Small nuclear ribonucleoprotein-associated protein N (Snrpn) in Mus musculus

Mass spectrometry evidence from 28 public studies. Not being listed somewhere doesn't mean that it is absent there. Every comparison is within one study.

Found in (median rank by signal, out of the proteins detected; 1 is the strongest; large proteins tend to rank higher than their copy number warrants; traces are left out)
- Hepa 1-6 cells | #310 of 4500 (1 study)
- AML12 cells | #350 of 4100 (1 study)
- astrocytes | #490 of 6200 (1 study)
- pancreatic cancer organoids | #730 of 5100 (1 study)
- lung adenocarcinoma cells | #970 of 5500 (1 study)
- lineage-negative bone marrow cells | #870 of 4000 (1 study)
- B cells | #1200 of 7500 (1 study)
- Hoxb8-FL cells | #870 of 2600 (1 study)
- kidney (Mus musculus with Mouse kidney parvovirus) | #880 of 2100 (1 study)
- lens | #1100 of 3200 (1 study)
- pulmonary artery smooth muscle cells | #1000 of 2200 (1 study)
- cortical thymic epithelial cells | #1200 of 2900 (1 study)
- muscle | #1500 of 3500 (1 study)
- gastric epithelial cells | #1800 of 4400 (1 study)
- colon epithelium (Mus musculus with Citrobacter rodentium) | #2300 of 6300 (1 study)
- colon epithelial cells | #2400 of 6200 (2 studies, 1400 to 3400)
- fibroblasts | #2900 of 7900 (1 study)
- KP-1 cells | #2300 of 3600 (1 study)
- prefrontal cortex | #3200 of 6200 (1 study)
- KPK cells | #2500 of 3700 (1 study)

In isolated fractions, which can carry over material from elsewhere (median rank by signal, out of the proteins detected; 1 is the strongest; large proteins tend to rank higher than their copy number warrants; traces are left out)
- embryonic stem cells, acid-extracted histones | #26 of 260 (1 study)
- forebrain excitatory neurons, nucleus | #180 of 2100 (1 study)

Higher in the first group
- aorta segments of adult male Apoe-/- mice | angiotensin II infusion vs saline | 3.1-fold (n=48)
- sorted blood reticulocytes of mice | Ube2h conditional knockout vs wild type | 1.4-fold (n=3)

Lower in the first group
- conditioned medium of lethally irradiated mouse 3T3-J2 fibroblast feeder cells | low-quality vs standard-quality feeder layer, medium at 16 h | 3.5-fold (n=3)
- biceps femoris muscle of young mice | voluntary wheel running vs sedentary, female mice at ZT4 | 2.9-fold (n=3)

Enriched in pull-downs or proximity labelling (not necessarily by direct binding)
- anti-ID4 pull-downs from mouse Comma-Dβ mammary epithelial cells vs anti-IgG pull-downs from mouse Comma-Dβ mammary epithelial cells | ID4 pull-down vs IgG control | 2.2-fold (n=6)
- BioID streptavidin pull-downs from cultured mouse cortical neurons | MECP2 BioID pull-down vs luciferase BioID control | 3.4-fold (n=3)